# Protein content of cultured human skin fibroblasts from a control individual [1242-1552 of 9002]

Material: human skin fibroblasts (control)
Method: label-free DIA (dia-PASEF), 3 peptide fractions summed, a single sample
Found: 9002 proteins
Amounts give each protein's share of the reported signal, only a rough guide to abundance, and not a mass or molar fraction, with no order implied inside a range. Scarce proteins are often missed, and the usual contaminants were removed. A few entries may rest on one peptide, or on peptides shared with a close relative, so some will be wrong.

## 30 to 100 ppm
Gene	Description
A0A1W2PRB8	Cofactor required for Sp1 transcriptional activation subunit 6
ABI2	Abl interactor 2
ACAA1	3-ketoacyl-CoA thiolase, peroxisomal
ACAD9	Complex I assembly factor ACAD9, mitochondrial
ACAT2	Acetyl-CoA acetyltransferase, cytosolic
ACIN1	Apoptotic chromatin condensation inducer in the nucleus
ACOT1	Acyl-coenzyme A thioesterase 1
ACP1	Low molecular weight phosphotyrosine protein phosphatase
ACTA2	Actin, aortic smooth muscle
ACTR1A	Alpha-centractin
ACTR1B	Beta-centractin
ACTR2	Actin-related protein 2
ACYP1	Acylphosphatase-1
ADAM9	Disintegrin and metalloproteinase domain-containing protein 9
ADSL	Adenylosuccinate lyase
AGA	N(4)-(beta-N-acetylglucosaminyl)-L-asparaginase
AIFM1	Apoptosis-inducing factor 1, mitochondrial
AJUBA	LIM domain-containing protein ajuba
AK3	GTP:AMP phosphotransferase AK3, mitochondrial
AK4	Adenylate kinase 4, mitochondrial
ALDH18A1	Delta-1-pyrroline-5-carboxylate synthase
ALDH1L2	Mitochondrial 10-formyltetrahydrofolate dehydrogenase
ANP32B	Acidic leucine-rich nuclear phosphoprotein 32 family member B
AP1B1	AP-1 complex subunit beta-1
AP2M1	AP-2 complex subunit mu
AP3S1	AP-3 complex subunit sigma-1
APEH	Acylamino-acid-releasing enzyme
APMAP	Adipocyte plasma membrane-associated protein
APRT	Adenine phosphoribosyltransferase
ARFGAP1	ADP-ribosylation factor GTPase-activating protein 1
ARHGEF18	Rho guanine nucleotide exchange factor 18
ARHGEF7	Rho guanine nucleotide exchange factor 7
ARPC2	Actin-related protein 2/3 complex subunit 2
ASPSCR1	Tether containing UBX domain for GLUT4
ATG7	Ubiquitin-like modifier-activating enzyme ATG7
ATOX1	Copper transport protein ATOX1
ATP6V1E1	V-type proton ATPase subunit E 1
BAD	Bcl2-associated agonist of cell death
BAG2	BAG family molecular chaperone regulator 2
BAG6	Large proline-rich protein BAG6
BCAP31	B-cell receptor-associated protein 31
BLVRA	Biliverdin reductase A
BLVRB	Flavin reductase (NADPH)
C11orf54	Ester hydrolase C11orf54
CACNA2D1	Voltage-dependent calcium channel subunit alpha-2/delta-1
CAP2	Adenylyl cyclase-associated protein 2
CAPZB	F-actin-capping protein subunit beta
CARHSP1	Calcium-regulated heat-stable protein 1
CASP4	Caspase-4
CAVIN2	Caveolae-associated protein 2
CBR3	Carbonyl reductase [NADPH] 3
CBX3	Chromobox protein homolog 3
CCAR1	Cell division cycle and apoptosis regulator protein 1
CCDC25	Coiled-coil domain-containing protein 25
CCDC47	PAT complex subunit CCDC47
CCDC6	Coiled-coil domain-containing protein 6
CD9	CD9 antigen
CD99	CD99 antigen
CFAP90	Cilia- and flagella-associated protein 90
CFDP1	Craniofacial development protein 1
CHD4	Chromodomain-helicase-DNA-binding protein 4
CHMP4B	Charged multivesicular body protein 4b
CLEC3B	Tetranectin
CLIP1	CAP-Gly domain-containing linker protein 1
COL18A1	Collagen alpha-1(XVIII) chain
COMMD10	COMM domain-containing protein 10
COPB1	Coatomer subunit beta
COPS7B	COP9 signalosome complex subunit 7b
COX6C	Cytochrome c oxidase subunit 6C
CPSF4	Cleavage and polyadenylation specificity factor subunit 4
CPSF7	Cleavage and polyadenylation specificity factor subunit 7
CTHRC1	Collagen triple helix repeat-containing protein 1
CTPS2	CTP synthase 2
CYB5R3	NADH-cytochrome b5 reductase 3
DAG1	Dystroglycan 1
DARS1	Aspartate--tRNA ligase, cytoplasmic
DCTN2	Dynactin subunit 2
DCTN3	Dynactin subunit 3
DCTN5	Dynactin subunit 5
DCTN6	Dynactin subunit 6
DDOST	Dolichyl-diphosphooligosaccharide--protein glycosyltransferase 48 kDa subunit
DDR2	Discoidin domain-containing receptor 2
DDX19A	ATP-dependent RNA helicase DDX19A
DDX5	Probable ATP-dependent RNA helicase DDX5
DDX6	Probable ATP-dependent RNA helicase DDX6
DHX9	ATP-dependent RNA helicase A
DNAJA1	DnaJ homolog subfamily A member 1
DNAJB11	DnaJ homolog subfamily B member 11
DNAJC16	DnaJ homolog subfamily C member 16
DNAJC21	DnaJ homolog subfamily C member 21
DNASE2	Deoxyribonuclease-2-alpha
DPP3	Dipeptidyl peptidase 3
DPP7	Dipeptidyl peptidase 2
DYNLL1	Dynein light chain 1, cytoplasmic
EDC4	Enhancer of mRNA-decapping protein 4
EDF1	Endothelial differentiation-related factor 1
EEF2K	Eukaryotic elongation factor 2 kinase
EFHD2	EF-hand domain-containing protein D2
EI24	Etoposide-induced protein 2.4 homolog
EIF2A	Eukaryotic translation initiation factor 2A
EIF3E	Eukaryotic translation initiation factor 3 subunit E
EIF4B	Eukaryotic translation initiation factor 4B
EIF4E	Eukaryotic translation initiation factor 4E
ELANE	Neutrophil elastase
EPHX1	Epoxide hydrolase 1
EPS15	Epidermal growth factor receptor substrate 15
ERH	Enhancer of rudimentary homolog
ESYT2	Extended synaptotagmin-2
EZR	Ezrin
FARSA	Phenylalanine--tRNA ligase alpha subunit
FBLN1	Fibulin-1
FDXR	NADPH:adrenodoxin oxidoreductase, mitochondrial
FEN1	Flap endonuclease 1
FKBP9	Peptidyl-prolyl cis-trans isomerase FKBP9
FMC1	Protein FMC1 homolog
FSTL1	Follistatin-related protein 1
FTL	Ferritin light chain
FUT11	GDP-fucose protein O-fucosyltransferase 4
G3BP2	Ras GTPase-activating protein-binding protein 2
GALNT5	Polypeptide N-acetylgalactosaminyltransferase 5
GATD1	Glutamine amidotransferase-like class 1 domain-containing protein 1
GCC2	GRIP and coiled-coil domain-containing protein 2
GDI1	Rab GDP dissociation inhibitor alpha
GEMIN5	Gem-associated protein 5
GGPS1	Geranylgeranyl pyrophosphate synthase
GLUD1	Glutamate dehydrogenase 1, mitochondrial
GNAQ	Guanine nucleotide-binding protein G(q) subunit alpha
GNAS	Guanine nucleotide-binding protein G(s) subunit alpha isoforms short
GRB2	Growth factor receptor-bound protein 2
GREM1	Gremlin-1
GSK3B	Glycogen synthase kinase-3 beta
GTF2E1	General transcription factor IIE subunit 1
HADH	Hydroxyacyl-coenzyme A dehydrogenase, mitochondrial
HINT3	Adenosine 5'-monophosphoramidase HINT3
HK1	Hexokinase-1
HMGN1	Non-histone chromosomal protein HMG-14
HNRNPA0	Heterogeneous nuclear ribonucleoprotein A0
HNRNPUL2	Heterogeneous nuclear ribonucleoprotein U-like protein 2
HSD17B4	Peroxisomal multifunctional enzyme type 2
IARS1	Isoleucine--tRNA ligase, cytoplasmic
IDH1	Isocitrate dehydrogenase [NADP] cytoplasmic
IGFBP3	Insulin-like growth factor-binding protein 3
IL6ST	Interleukin-6 receptor subunit beta
IMMT	MICOS complex subunit MIC60
INA	Alpha-internexin
ITGA1	Integrin alpha-1
ITGA5	Integrin alpha-5
IVD	Isovaleryl-CoA dehydrogenase, mitochondrial
JPT2	Jupiter microtubule associated homolog 2
KIF5C	Kinesin heavy chain isoform 5C
KPNA3	Importin subunit alpha-4
KPNA6	Importin subunit alpha-7
KRAS	GTPase KRas
KXD1	KxDL motif-containing protein 1
LAMC1	Laminin subunit gamma-1
LAMP1	Lysosome-associated membrane glycoprotein 1
LMAN2	Vesicular integral-membrane protein VIP36
LMOD1	Leiomodin-1
LPAR1	Lysophosphatidic acid receptor 1
LSAMP	Limbic system-associated membrane protein
LSM6	U6 snRNA-associated Sm-like protein LSm6
LUC7L	Putative RNA-binding protein Luc7-like 1
LUC7L2	LUC7 like 2, pre-mRNA splicing factor
MAP1A	Microtubule-associated protein 1A
MAP2K1	Dual specificity mitogen-activated protein kinase kinase 1
MAP4K4	Mitogen-activated protein kinase kinase kinase kinase 4
MAP7D3	MAP7 domain-containing protein 3
MAPRE1	Microtubule-associated protein RP/EB family member 1
MBD1	Methyl-CpG-binding domain protein 1
MCEE	Methylmalonyl-CoA epimerase, mitochondrial
MECR	Enoyl-[acyl-carrier-protein] reductase, mitochondrial
METTL1	tRNA (guanine-N(7)-)-methyltransferase
MFGE8	Lactadherin
MGLL	Monoglyceride lipase
MPDU1	Mannose-P-dolichol utilization defect 1 protein
MRPL13	Large ribosomal subunit protein uL13m
MRPL47	Large ribosomal subunit protein uL29m
MRPL53	Large ribosomal subunit protein mL53
MRPL57	Large ribosomal subunit protein mL63
MT-ATP8	ATP synthase F(0) complex subunit 8
MX1	Interferon-induced GTP-binding protein Mx1
MYH11	Myosin-11
NACA	Nascent polypeptide-associated complex subunit alpha, muscle-specific form
NAMPT	Nicotinamide phosphoribosyltransferase
NARS1	Asparagine--tRNA ligase, cytoplasmic
NCKAP1	Nck-associated protein 1
NDUFB4	NADH dehydrogenase [ubiquinone] 1 beta subcomplex subunit 4
NF2	Merlin
NOP14	Nucleolar protein 14
NPM3	Nucleoplasmin-3
NQO2	Ribosyldihydronicotinamide dehydrogenase [quinone]
NUBP2	Cytosolic Fe-S cluster assembly factor NUBP2
OGDH	2-oxoglutarate dehydrogenase complex component E1
OGT	UDP-N-acetylglucosamine--peptide N-acetylglucosaminyltransferase 110 kDa subunit
OPTN	Optineurin
PDAP1	28 kDa heat- and acid-stable phosphoprotein
PDE1C	Dual specificity calcium/calmodulin-dependent 3',5'-cyclic nucleotide phosphodiesterase 1C
PDGFRB	Platelet-derived growth factor receptor beta
PEAK1	Inactive tyrosine-protein kinase PEAK1
PEF1	Peflin
PFDN1	Prefoldin subunit 1
PFDN6	Prefoldin subunit 6
PFKP	ATP-dependent 6-phosphofructokinase, platelet type
PHB1	Prohibitin 1
PHF10	PHD finger protein 10
PHPT1	14 kDa phosphohistidine phosphatase
PIN4	Peptidyl-prolyl cis-trans isomerase NIMA-interacting 4
PIP4K2A	Phosphatidylinositol 5-phosphate 4-kinase type-2 alpha
PITRM1	Presequence protease, mitochondrial
PLCH1	1-phosphatidylinositol 4,5-bisphosphate phosphodiesterase eta-1
PLOD1	Procollagen-lysine,2-oxoglutarate 5-dioxygenase 1
PLOD3	Multifunctional procollagen lysine hydroxylase and glycosyltransferase LH3
PLPBP	Pyridoxal phosphate homeostasis protein
POLR1E	DNA-directed RNA polymerase I subunit RPA49
PPFIBP1	Liprin-beta-1
PPIB	Peptidyl-prolyl cis-trans isomerase B
PPIL1	Peptidyl-prolyl cis-trans isomerase-like 1
PPP1R12C	Protein phosphatase 1 regulatory subunit 12C
PPP1R8	Nuclear inhibitor of protein phosphatase 1
PQBP1	Polyglutamine-binding protein 1
PRCP	Lysosomal Pro-X carboxypeptidase
PSMA4	Proteasome subunit alpha type-4
PSMB7	Proteasome subunit beta type-7
PSMD3	26S proteasome non-ATPase regulatory subunit 3
PTDSS1	Phosphatidylserine synthase 1
PTP4A2	Protein tyrosine phosphatase type IVA 2
PTX3	Pentraxin-related protein PTX3
QKI	KH domain-containing RNA-binding protein QKI
RAB11FIP5	Rab11 family-interacting protein 5
RAB18	Ras-related protein Rab-18
RAB31	Ras-related protein Rab-31
RAB5C	Ras-related protein Rab-5C
RABIF	Guanine nucleotide exchange factor MSS4
RALY	RNA-binding protein Raly
RAP1B	Ras-related protein Rap-1b
RBBP7	Histone-binding protein RBBP7
RBM25	RNA-binding protein 25
RBM4	RNA-binding protein 4
RBMS1	RNA-binding motif, single-stranded-interacting protein 1
RCC2	Protein RCC2
RELA	RELA protein
RHOG	Rho-related GTP-binding protein RhoG
RPL36AL	Ribosomal protein eL42-like
RPRD1A	Regulation of nuclear pre-mRNA domain-containing protein 1A
RPS27L	40S ribosomal protein S27
RPS3A	Small ribosomal subunit protein eS1
RPTOR	Regulatory-associated protein of mTOR
RRAS2	Ras-related protein R-Ras2
RRS1	Ribosome biogenesis regulatory protein homolog
SART3	Spliceosome associated factor 3, U4/U6 recycling protein
SCYL1	N-terminal kinase-like protein
SEC16A	Protein transport protein Sec16A
SEC24D	Protein transport protein Sec24D
SELENON	Selenoprotein N
SERF2	Small EDRK-rich factor 2
SF3A1	Splicing factor 3A subunit 1
SH3RF1	E3 ubiquitin-protein ligase SH3RF1
SLAIN2	SLAIN motif-containing protein 2
SLC44A2	Choline transporter-like protein 2
SLIRP	SRA stem-loop-interacting RNA-binding protein, mitochondrial
SMAD3	Mothers against decapentaplegic homolog 3
SNAP23	Synaptosomal-associated protein 23
SNW1	SNW domain-containing protein 1
SNX12	Sorting nexin-12
SNX4	Sorting nexin-4
SOD3	Extracellular superoxide dismutase [Cu-Zn]
SPIN1	Spindlin-1
SPRYD7	SPRY domain-containing protein 7
SRPK2	SRSF protein kinase 2
SRRT	Serrate RNA effector molecule homolog
SRSF2	Serine/arginine-rich splicing factor 2
STAM	Signal transducing adapter molecule 1
STARD10	START domain-containing protein 10
STAU1	Double-stranded RNA-binding protein Staufen homolog 1
STEEP1	STING ER exit protein
STK38L	Serine/threonine-protein kinase 38-like
STX4	Syntaxin-4
STX8	Syntaxin-8
STXBP5	Syntaxin-binding protein 5
TAP1	Antigen peptide transporter 1
TAPBP	Tapasin
TBL2	Transducin beta-like protein 2
TCIRG1	V-type proton ATPase 116 kDa subunit a 3
TGFB1I1	Transforming growth factor beta-1-induced transcript 1 protein
TIMM13	Mitochondrial import inner membrane translocase subunit Tim13
TJAP1	Tight junction-associated protein 1
TMEM115	Transmembrane protein 115
TMEM214	Transmembrane protein 214
TNPO1	Transportin-1
TOLLIP	Toll-interacting protein
TOMM34	Mitochondrial import receptor subunit TOM34
TOP1	DNA topoisomerase 1
TRIM3	Tripartite motif-containing protein 3
TSPYL1	Testis-specific Y-encoded-like protein 1
TUBA1C	Tubulin alpha-1C chain
TXNDC9	Thioredoxin domain-containing protein 9
U2SURP	U2 snRNP-associated SURP motif-containing protein
UBA2	SUMO-activating enzyme subunit 2
UBE2D1	Ubiquitin-conjugating enzyme E2 D1
UBE2K	Ubiquitin-conjugating enzyme E2 K
UFC1	Ubiquitin-fold modifier-conjugating enzyme 1
UGDH	UDP-glucose 6-dehydrogenase
USO1	General vesicular transport factor p115
USP8	Ubiquitin carboxyl-terminal hydrolase 8
UTRN	Utrophin
VAMP3	Vesicle-associated membrane protein 3
VPS35	Vacuolar protein sorting-associated protein 35
WASH3P/WASH2P	Putative WAS protein family homolog 3
WIPF1	WAS/WASL-interacting protein family member 1
ZC3H15	Zinc finger CCCH domain-containing protein 15
ZPR1	Zinc finger protein ZPR1